== TIP2-2, Probable aquaporin TIP2-2, Oryza sativa [Q5Z6F0] ==

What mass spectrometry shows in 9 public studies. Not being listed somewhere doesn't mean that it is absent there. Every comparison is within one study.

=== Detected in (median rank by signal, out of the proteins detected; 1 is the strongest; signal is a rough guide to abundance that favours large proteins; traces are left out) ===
* leaf (Oryza sativa with Magnaporthe oryzae): no. 84 of 2300 (1 study)
* leaf: no. 150 of 6200 (7 studies, 55 to 2100)
* shoot: no. 150 of 4300 (1 study)
* shoot (Oryza sativa with Rhizoctonia solani): no. 170 of 4300 (1 study)
* seedling: no. 660 of 4200 (1 study)
* seed: no. 1300 of 6000 (1 study)

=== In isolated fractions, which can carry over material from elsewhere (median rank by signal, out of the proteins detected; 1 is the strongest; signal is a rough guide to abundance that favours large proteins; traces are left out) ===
* shoot, extracellular vesicles (Oryza sativa with Rhizoctonia solani): no. 20 of 3300 (1 study)
* shoot, extracellular vesicles: no. 23 of 3900 (1 study)

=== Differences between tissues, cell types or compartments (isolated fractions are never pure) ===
* seed vs leaf, in Oryza sativa: 7.3x lower (n=3)